Sf3b3 Splicing factor 3B subunit 3, Rattus norvegicus

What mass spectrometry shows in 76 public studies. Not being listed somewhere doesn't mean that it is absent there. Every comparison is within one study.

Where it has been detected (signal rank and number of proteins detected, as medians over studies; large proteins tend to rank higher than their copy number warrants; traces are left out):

- heart primordium	rank 160 of 7200 (1 study)
- primitive heart tube	rank 200 of 7100 (1 study)
- oligodendrocyte precursor cells	rank 160 of 3400 (1 study)
- thymus	rank 190 of 3800 (1 study)
- R28 cells	rank 220 of 4200 (1 study)
- astrocytes	rank 280 of 3700 (1 study)
- spinal cord	rank 590 of 6700 (2 studies, 260 to 920)
- prostate	rank 480 of 3900 (1 study)
- INS-1 cells	rank 560 of 5000 (1 study)
- neurointermediate lobe of pituitary	rank 720 of 7400 (2 studies, 490 to 940)
- cardiomyocyte-neuron co-culture	rank 440 of 2500 (1 study)
- RCS cells	rank 620 of 3400 (1 study)
- retina	rank 200 of 350 (1 study)
- spermatocytes	rank 730 of 4300 (1 study)
- INS-1E cells	rank 890 of 6300 (2 studies, 820 to 950)
- spermatids	rank 740 of 4200 (1 study)
- ovary	rank 580 of 2400 (1 study)
- NR8383 cells	rank 930 of 6000 (1 study)
- cerebellum molecular layer	rank 860 of 5100 (1 study)
- frontal cortex	rank 1000 of 6700 (1 study)
- lung	rank 1100 of 7600 (2 studies)
- Sertoli cells	rank 840 of 4400 (1 study)
- testis	rank 850 of 4400 (2 studies, 650 to 1100)
- bone marrow mesenchymal stromal cells	rank 1200 of 7300 (1 study)
- nucleus accumbens	rank 1200 of 5900 (2 studies, 720 to 1600)
- cortical neurons	rank 940 of 3300 (2 studies, 630 to 1300)
- left atrium	rank 1200 of 5600 (1 study)
- PC12 cells	rank 1000 of 3700 (2 studies, 730 to 1300)
- atrial cardiomyocytes	rank 1100 of 4400 (1 study)
- skin	rank 470 of 780 (1 study)
- right atrium	rank 1300 of 5700 (1 study)
- colon	rank 750 of 1800 (1 study)
- kidney	rank 1600 of 7300 (3 studies, 1200 to 2000)
- cerebellar white matter	rank 1300 of 4900 (1 study)
- cultured neuronal cells	rank 1500 of 6300 (1 study)
- cardiomyocytes	rank 1300 of 4200 (2 studies, 620 to 1900)
- trigeminal ganglion	rank 1500 of 4800 (1 study)
- cochlea	rank 1000 of 2000 (1 study)
- right ventricle	rank 1600 of 5300 (1 study)
- glomerulus	rank 1800 of 6200 (1 study)
- left ventricle	rank 1700 of 5400 (1 study)
- liver	rank 1500 of 3700 (7 studies, 1100 to 2500)
- heart left ventricle	rank 1400 of 3300 (4 studies, 970 to 2600)
- cerebral cortex	rank 1500 of 3900 (1 study)
- submandibular gland	rank 1700 of 4700 (1 study)
- medial prefrontal cortex	rank 1700 of 4500 (1 study)
- skeletal muscle	rank 1500 of 3400 (1 study)
- medial amygdala	rank 1800 of 4500 (1 study)
- hippocampus	rank 1800 of 4600 (8 studies, middle half 1400 to 2100)
- visual cortex	rank 1200 of 1900 (1 study)
- kidney tubules	rank 2200 of 5900 (1 study)
- heart	rank 2100 of 4500 (6 studies, 1100 to 2900)
- brain	rank 2000 of 3600 (4 studies, 1800 to 2600)
- neocortex	rank 2000 of 3300 (1 study)

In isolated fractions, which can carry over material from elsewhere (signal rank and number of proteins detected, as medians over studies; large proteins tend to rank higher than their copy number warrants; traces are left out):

- forebrain, nucleus	rank 140 of 850 (1 study)
- INS-1E cells, nucleus	rank 490 of 9300 (1 study)
- cardiomyocytes, membranes and myofilaments	rank 240 of 1500 (1 study)
- cultured neuronal cells, culture medium	rank 420 of 2900 (1 study)
- liver, microsomes	rank 590 of 5400 (1 study)
- INS-1E cells, membranes	rank 830 of 9300 (1 study)
- L6 myoblasts, membranes	rank 1100 of 6200 (1 study)
- INS-1E cells, cytoplasm	rank 2000 of 6800 (1 study)

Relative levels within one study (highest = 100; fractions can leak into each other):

- testis 100, kidney 54, lung 53, skeletal muscle 30
- fractions of INS-1E cells: nucleus 100, membranes 30, whole 29, cytoplasm 9

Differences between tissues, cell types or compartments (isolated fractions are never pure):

- Rattus norvegicus; cardiac fibroblasts vs cardiomyocytes: 2.9x lower (n=3)
- femoral bone tissue of rats; defect callus with scaffold vs contralateral bone, diabetic rats, 21 days: 1.5x lower (n=4)
- Rattus norvegicus INS-1E cells; cytoplasm vs total lysate: 3.8x lower (n=3)
- Rattus norvegicus INS-1E cells; nucleus vs total lysate: 3.2x higher (n=3)
- heart tissue of rats; left atrium vs left ventricle: 1.6x higher (n=3)
- Rattus norvegicus; leg muscle vs kidney: 1.5x lower (n=4)
- Rattus norvegicus; testis vs kidney: 1.9x higher (n=4)
- Rattus norvegicus; testis vs liver: 2.3x higher (n=3)